== I1MJD2 (Cysteine synthase) in Glycine max ==

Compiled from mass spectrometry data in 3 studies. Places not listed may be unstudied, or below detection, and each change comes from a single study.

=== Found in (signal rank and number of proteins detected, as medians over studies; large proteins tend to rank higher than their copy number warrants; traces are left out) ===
- alternative protein food [#1400 of 4300 (1 study)]
- seed [#1800 of 3500 (1 study)]
- leaf [#3300 of 7200 (1 study)]